Title: Yersinia pestis guaB (Inosine-5'-monophosphate dehydrogenase)

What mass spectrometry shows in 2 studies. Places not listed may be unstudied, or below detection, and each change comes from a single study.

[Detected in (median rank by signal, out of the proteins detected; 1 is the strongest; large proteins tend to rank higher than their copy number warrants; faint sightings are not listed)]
* flea proventriculus (Yersinia pestis with Xenopsylla cheopis): #180 of 1300 (1 study)
* cultured cells: #230 of 1600 (1 study)

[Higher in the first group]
* hdfR deletion vs wild type, grown at 37 °C, in Yersinia pestis KIM10+ grown in LB broth at 37 °C to mid-exponential phase: 3.7-fold (n=5)